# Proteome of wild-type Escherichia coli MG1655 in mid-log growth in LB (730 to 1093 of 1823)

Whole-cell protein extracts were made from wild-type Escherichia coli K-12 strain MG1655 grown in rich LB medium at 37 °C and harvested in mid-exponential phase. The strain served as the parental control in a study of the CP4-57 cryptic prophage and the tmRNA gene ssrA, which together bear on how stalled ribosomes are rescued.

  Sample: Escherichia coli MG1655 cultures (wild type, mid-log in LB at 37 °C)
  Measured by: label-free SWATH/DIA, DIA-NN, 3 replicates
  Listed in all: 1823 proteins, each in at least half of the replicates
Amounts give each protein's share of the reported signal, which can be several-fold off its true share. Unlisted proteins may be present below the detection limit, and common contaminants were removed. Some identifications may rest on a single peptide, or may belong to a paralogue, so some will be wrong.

| Rank | Gene | Accession | Amount (ppm) |
| --- | --- | --- | --- |
| 730 | pssA | P23830 | 110 |
| 731 | yejK | P33920 | 110 |
| 732 | gshA | P0A6W9 | 110 |
| 733 | pyrD | P0A7E1 | 110 |
| 734 | solA | P40874 | 110 |
| 735 | plaP | P0AA47 | 110 |
| 736 | garR | P0ABQ2 | 110 |
| 737 | yejF/oppD | P33916 | 110 |
| 738 | pcnB | P0ABF1 | 110 |
| 739 | msbA | P60752 | 110 |
| 740 | dacC | P08506 | 110 |
| 741 | ycfP | P0A8E1 | 110 |
| 742 | gltI | P37902 | 110 |
| 743 | rlmL | P75864 | 110 |
| 744 | mnmG | P0A6U3 | 110 |
| 745 | cysP | P16700 | 110 |
| 746 | psd | P0A8K1 | 110 |
| 747 | ycdX | P75914 | 100 |
| 748 | ygfB | P0A8C4 | 100 |
| 749 | htpX | P23894 | 100 |
| 750 | queE | P64554 | 100 |
| 751 | yfcE | P67095 | 100 |
| 752 | ltaE | P75823 | 100 |
| 753 | slyA | P0A8W2 | 100 |
| 754 | ygiW | P0ADU5 | 100 |
| 755 | mgsA | P0A731 | 100 |
| 756 | wbbK | P37751 | 100 |
| 757 | creA | P0AE91 | 100 |
| 758 | yciO | P0AFR4 | 100 |
| 759 | malQ | P15977 | 100 |
| 760 | mppA | P77348 | 100 |
| 761 | nlpD | P0ADA3 | 100 |
| 762 | ybgI | P0AFP6 | 100 |
| 763 | aroB | P07639 | 100 |
| 764 | truD | Q57261 | 100 |
| 765 | usg | P08390 | 99 |
| 766 | lptB | P0A9V1 | 99 |
| 767 | yhfA | P0ADX1 | 99 |
| 768 | argG | P0A6E4 | 99 |
| 769 | acuI | P26646 | 98 |
| 770 | truB | P60340 | 98 |
| 771 | mltA | P0A935 | 98 |
| 772 | cydB | P0ABK2 | 98 |
| 773 | wzzE | P0AG00 | 97 |
| 774 | rlhA | P76104 | 97 |
| 775 | ybeY | P0A898 | 96 |
| 776 | rsmA | P06992 | 96 |
| 777 | oppD | P76027 | 96 |
| 778 | yjiA | P24203 | 96 |
| 779 | ygiC | P0ADT5 | 96 |
| 780 | kgtP | P0AEX3 | 95 |
| 781 | gltD | P09832 | 95 |
| 782 | dld | P06149 | 95 |
| 783 | pntB | P0AB67 | 94 |
| 784 | ppnP | P0C037 | 94 |
| 785 | rbsD | P04982 | 94 |
| 786 | ybhA | P21829 | 94 |
| 787 | trmD | P0A873 | 94 |
| 788 | phoU | P0A9K7 | 94 |
| 789 | frdA | P00363 | 94 |
| 790 | lolD | P75957 | 94 |
| 791 | yciA | P0A8Z0 | 93 |
| 792 | degQ | P39099 | 93 |
| 793 | gloC | P75849 | 93 |
| 794 | uxuB | P39160 | 93 |
| 795 | yqcC | Q46919 | 93 |
| 796 | tolQ | P0ABU9 | 92 |
| 797 | csrA | P69913 | 92 |
| 798 | kdgK | P37647 | 92 |
| 799 | pdxJ | P0A794 | 91 |
| 800 | dxs | P77488 | 91 |
| 801 | pflA | P0A9N4 | 91 |
| 802 | yheS | P63389 | 91 |
| 803 | agp | P19926 | 91 |
| 804 | folA | P0ABQ4 | 90 |
| 805 | msrB | P0A746 | 90 |
| 806 | uup | P43672 | 90 |
| 807 | fabR | P0ACU5 | 90 |
| 808 | mutS | P23909 | 90 |
| 809 | ycfH | P0AFQ7 | 90 |
| 810 | cra | P0ACP1 | 89 |
| 811 | ecnB | P0ADB7 | 89 |
| 812 | lexA | P0A7C2 | 89 |
| 813 | dusA | P32695 | 89 |
| 814 | dtpA | P77304 | 89 |
| 815 | hisB | P06987 | 89 |
| 816 | gph | P32662 | 88 |
| 817 | ybjX | P75829 | 88 |
| 818 | yfdH | P77293 | 88 |
| 819 | mfd | P30958 | 88 |
| 820 | purH | P15639 | 87 |
| 821 | hflX | P25519 | 87 |
| 822 | efeO | P0AB24 | 87 |
| 823 | ompX | P0A917 | 87 |
| 824 | yccF | P0AB12 | 87 |
| 825 | ftsA | P0ABH0 | 86 |
| 826 | lpxT | P76445 | 86 |
| 827 | dhaL | P76014 | 86 |
| 828 | sixA | P76502 | 86 |
| 829 | ynfB | P76170 | 86 |
| 830 | pstB | P0AAH0 | 85 |
| 831 | dcp | P24171 | 85 |
| 832 | yeeZ | P0AD12 | 84 |
| 833 | rlmJ | P37634 | 84 |
| 834 | yqfB | P67603 | 84 |
| 835 | nuoJ | P0AFE0 | 84 |
| 836 | oxyR | P0ACQ4 | 84 |
| 837 | mdaB | P0AEY5 | 84 |
| 838 | mnmE | P25522 | 84 |
| 839 | zapA | P0ADS2 | 84 |
| 840 | yecF | P0AD07 | 84 |
| 841 | murF | P11880 | 83 |
| 842 | lpxM | P24205 | 83 |
| 843 | nagD | P0AF24 | 83 |
| 844 | cysQ | P22255 | 83 |
| 845 | dhaK | P76015 | 82 |
| 846 | rstA | P52108 | 82 |
| 847 | fumC | P05042 | 81 |
| 848 | rnr | P21499 | 81 |
| 849 | gmhB | P63228 | 81 |
| 850 | yjaG | P32680 | 81 |
| 851 | gpsA | P0A6S7 | 81 |
| 852 | ytfP | P0AE48 | 81 |
| 853 | ydhR | P0ACX3 | 80 |
| 854 | zapD | P36680 | 80 |
| 855 | rnlA | P52129 | 80 |
| 856 | ygiM | P0ADT8 | 80 |
| 857 | ygiF | P30871 | 80 |
| 858 | purM | P08178 | 80 |
| 859 | sspB | P0AFZ3 | 79 |
| 860 | coaA | P0A6I3 | 79 |
| 861 | feoB | P33650 | 79 |
| 862 | ybaK | P0AAR3 | 78 |
| 863 | mrcB | P02919 | 78 |
| 864 | iscX | P0C0L9 | 78 |
| 865 | rng | P0A9J0 | 78 |
| 866 | ddlB | P07862 | 78 |
| 867 | wecC | P27829 | 78 |
| 868 | gadC | P63235 | 77 |
| 869 | wecB | P27828 | 77 |
| 870 | hisJ | P0AEU0 | 77 |
| 871 | acnA | P25516 | 77 |
| 872 | yrdA | P0A9W9 | 77 |
| 873 | pepE | P0A7C6 | 77 |
| 874 | wecE | P27833 | 77 |
| 875 | dapB | P04036 | 77 |
| 876 | hsdR | P08956 | 77 |
| 877 | tyrB | P04693 | 77 |
| 878 | wbbJ | P37750 | 76 |
| 879 | uvrD | P03018 | 76 |
| 880 | hscB | P0A6L9 | 76 |
| 881 | yjjX | P39411 | 76 |
| 882 | aroA | P0A6D3 | 76 |
| 883 | rcnB | P64534 | 76 |
| 884 | yihX | P0A8Y3 | 75 |
| 885 | pfkB | P06999 | 75 |
| 886 | murG | P17443 | 75 |
| 887 | roxA | P27431 | 75 |
| 888 | ybaY | P77717 | 75 |
| 889 | trmA | P23003 | 75 |
| 890 | yibT | Q2M7R5 | 75 |
| 891 | dctA | P0A830 | 75 |
| 892 | tmk | P0A720 | 75 |
| 893 | dapE | P0AED7 | 74 |
| 894 | galT | P09148 | 74 |
| 895 | ubiG | P17993 | 74 |
| 896 | panD | P0A790 | 74 |
| 897 | queC | P77756 | 74 |
| 898 | lptE | P0ADC1 | 73 |
| 899 | yajL | Q46948 | 73 |
| 900 | yadG | P36879 | 73 |
| 901 | fkpB | P0AEM0 | 73 |
| 902 | dnaB | P0ACB0 | 73 |
| 903 | glgA | P0A6U8 | 73 |
| 904 | allR | P0ACN4 | 73 |
| 905 | yiaF | P0ADK0 | 72 |
| 906 | pdxY | P77150 | 72 |
| 907 | cydC | P23886 | 72 |
| 908 | ilvE | P0AB80 | 71 |
| 909 | fadR | P0A8V6 | 71 |
| 910 | rluD | P33643 | 71 |
| 911 | sapA | Q47622 | 71 |
| 912 | proW | P14176 | 70 |
| 913 | gcd | P15877 | 70 |
| 914 | ubiI | P25535 | 70 |
| 915 | moaD | P30748 | 70 |
| 916 | rsfS | P0AAT6 | 70 |
| 917 | azoR | P41407 | 70 |
| 918 | purL | P15254 | 69 |
| 919 | yghJ | P0CK95 | 69 |
| 920 | tsaE | P0AF67 | 69 |
| 921 | nrdD | P28903 | 69 |
| 922 | rph | P0CG19 | 68 |
| 923 | cysE | P0A9D4 | 68 |
| 924 | ybfF | P75736 | 68 |
| 925 | nuoL | P33607 | 68 |
| 926 | corC | P0AE78 | 68 |
| 927 | murD | P14900 | 68 |
| 928 | metH | P13009 | 67 |
| 929 | tas | P0A9T4 | 67 |
| 930 | yfdI | P76507 | 67 |
| 931 | ybiB | P30177 | 67 |
| 932 | rlmM | P0ADR6 | 67 |
| 933 | minC | P18196 | 66 |
| 934 | atpB | P0AB98 | 66 |
| 935 | yaiL | P51024 | 66 |
| 936 | nemA | P77258 | 66 |
| 937 | mtfA | P76346 | 66 |
| 938 | pspA | P0AFM6 | 66 |
| 939 | dadX | P29012 | 66 |
| 940 | rsxG | P77285 | 66 |
| 941 | rbsA | P04983 | 66 |
| 942 | iadA | P39377 | 66 |
| 943 | rlpA | P10100 | 66 |
| 944 | parE | P20083 | 65 |
| 945 | pyrB | P0A786 | 65 |
| 946 | hha | P0ACE3 | 65 |
| 947 | cspD | P0A968 | 65 |
| 948 | gutQ | P17115 | 65 |
| 949 | pepP | P15034 | 65 |
| 950 | cysJ | P38038 | 65 |
| 951 | ydeN | P77318 | 65 |
| 952 | lptM | P0ADN6 | 65 |
| 953 | ftsP | P26648 | 65 |
| 954 | speE | P09158 | 65 |
| 955 | yedE | P31064 | 65 |
| 956 | lolA | P61316 | 64 |
| 957 | yidA | P0A8Y5 | 64 |
| 958 | glpX | P0A9C9 | 64 |
| 959 | queF | Q46920 | 64 |
| 960 | yaaA | P0A8I3 | 64 |
| 961 | ylaC | P0AAS0 | 64 |
| 962 | speD | P0A7F6 | 63 |
| 963 | yggN | P0ADS9 | 63 |
| 964 | prfA | P0A7I0 | 63 |
| 965 | gabT | P22256 | 63 |
| 966 | yajD | P0AAQ2 | 63 |
| 967 | cmoA | P76290 | 63 |
| 968 | pdxK | P40191 | 63 |
| 969 | rnpA | P0A7Y8 | 63 |
| 970 | yqcA | P65367 | 63 |
| 971 | asnB | P22106 | 63 |
| 972 | secF | P0AG93 | 62 |
| 973 | cueO | P36649 | 62 |
| 974 | malF | P02916 | 62 |
| 975 | rffG/rfbB | P27830 | 62 |
| 976 | tdk | P23331 | 61 |
| 977 | nfo | P0A6C1 | 61 |
| 978 | aroE | P15770 | 61 |
| 979 | cdh | P06282 | 61 |
| 980 | lpxC | P0A725 | 61 |
| 981 | aphA | P0AE22 | 61 |
| 982 | pstS | P0AG82 | 61 |
| 983 | gstB | P0ACA7 | 61 |
| 984 | yecD | P0ADI7 | 61 |
| 985 | pyrI | P0A7F3 | 61 |
| 986 | yebG | P0ACY9 | 61 |
| 987 | ghrA | P75913 | 60 |
| 988 | artP | P0AAF6 | 60 |
| 989 | cmoB | P76291 | 60 |
| 990 | ydhQ | P77552 | 60 |
| 991 | loiP | P25894 | 60 |
| 992 | aroH | P00887 | 60 |
| 993 | ychN | P0AB52 | 60 |
| 994 | proP | P0C0L7 | 60 |
| 995 | fecB | P15028 | 60 |
| 996 | yceB | P0AB26 | 60 |
| 997 | frmB | P51025 | 60 |
| 998 | eptC | P0CB39 | 59 |
| 999 | dhaM | P37349 | 59 |
| 1000 | tesB | P0AGG2 | 59 |
| 1001 | rsmI | P67087 | 59 |
| 1002 | tolR | P0ABV6 | 58 |
| 1003 | cnu | P64467 | 58 |
| 1004 | rlmH | P0A8I8 | 58 |
| 1005 | insH21/insH1/insH2/… | A0A385XJE6 | 58 |
| 1006 | exbB | P0ABU7 | 58 |
| 1007 | pspE | P23857 | 58 |
| 1008 | frdC | P0A8Q0 | 58 |
| 1009 | alaA | P0A959 | 58 |
| 1010 | yhiI | P37626 | 58 |
| 1011 | hemE | P29680 | 58 |
| 1012 | gpmB | P0A7A2 | 58 |
| 1013 | tabA | P0AF96 | 57 |
| 1014 | ybjQ | P0A8C1 | 57 |
| 1015 | hemG | P0ACB4 | 56 |
| 1016 | relB | P0C079 | 56 |
| 1017 | glgC | P0A6V1 | 56 |
| 1018 | btuE | P06610 | 56 |
| 1019 | baeR | P69228 | 56 |
| 1020 | yqgE | P0A8W5 | 56 |
| 1021 | ubiT | P64599 | 55 |
| 1022 | zntA | P37617 | 55 |
| 1023 | ushA | P07024 | 55 |
| 1024 | yciK | P31808 | 55 |
| 1025 | murC | P17952 | 55 |
| 1026 | sseB | P0AFZ1 | 55 |
| 1027 | ycgL | P0AB43 | 55 |
| 1028 | ratA | P0AGL5 | 55 |
| 1029 | pdxH | P0AFI7 | 55 |
| 1030 | cysM | P16703 | 55 |
| 1031 | queD | P65870 | 55 |
| 1032 | mlaF | P63386 | 55 |
| 1033 | cobB | P75960 | 54 |
| 1034 | mqo | P33940 | 54 |
| 1035 | ppiA | P0AFL3 | 54 |
| 1036 | gdhA | P00370 | 54 |
| 1037 | znuA | P39172 | 54 |
| 1038 | mdoH | P62517 | 54 |
| 1039 | rihC | P22564 | 54 |
| 1040 | uvrA | P0A698 | 54 |
| 1041 | dkgB | P30863 | 54 |
| 1042 | lipB | P60720 | 54 |
| 1043 | mreC | P16926 | 54 |
| 1044 | yciT | P76034 | 54 |
| 1045 | diaA | P66817 | 54 |
| 1046 | yjjA | P18390 | 54 |
| 1047 | gsk | P0AEW6 | 54 |
| 1048 | rlmG | P42596 | 54 |
| 1049 | hxpA | P77625 | 54 |
| 1050 | waaF | P37692 | 54 |
| 1051 | gpr | Q46851 | 53 |
| 1052 | ptsN | P69829 | 53 |
| 1053 | mtlA | P00550 | 53 |
| 1054 | menC | P29208 | 53 |
| 1055 | yieP | P31475 | 53 |
| 1056 | trmH | P0AGJ2 | 53 |
| 1057 | ydbK | P52647 | 53 |
| 1058 | uvrY | P0AED5 | 53 |
| 1059 | ansA | P0A962 | 52 |
| 1060 | trpA | P0A877 | 52 |
| 1061 | amn | P0AE12 | 52 |
| 1062 | speG | P0A951 | 52 |
| 1063 | narH/narY | P11349 | 52 |
| 1064 | ribD | P25539 | 52 |
| 1065 | ribF | P0AG40 | 52 |
| 1066 | yhjJ | P37648 | 52 |
| 1067 | pheA | P0A9J8 | 52 |
| 1068 | ung | P12295 | 51 |
| 1069 | dcyD | P76316 | 51 |
| 1070 | yggT | P64564 | 51 |
| 1071 | pncC | P0A6G3 | 51 |
| 1072 | rbsC | P0AGI1 | 51 |
| 1073 | yheO | P64624 | 51 |
| 1074 | tehB | P25397 | 51 |
| 1075 | ftsE | P0A9R7 | 51 |
| 1076 | hdeB | P0AET2 | 51 |
| 1077 | glpC | P0A996 | 51 |
| 1078 | lpxL | P0ACV0 | 51 |
| 1079 | rnk | P0AFW4 | 51 |
| 1080 | cpdB | P08331 | 51 |
| 1081 | avtA | P09053 | 50 |
| 1082 | rsgA | P39286 | 50 |
| 1083 | nagZ | P75949 | 50 |
| 1084 | rpoN | P24255 | 50 |
| 1085 | gloB | P0AC84 | 50 |
| 1086 | sohB | P0AG14 | 50 |
| 1087 | ilvB | P08142 | 50 |
| 1088 | yfaY | P77808 | 49 |
| 1089 | coaBC | P0ABQ0 | 49 |
| 1090 | yfgJ | P76575 | 49 |
| 1091 | yigI | P0ADP2 | 49 |
| 1092 | modA | P37329 | 49 |
| 1093 | nhaB | P0AFA7 | 49 |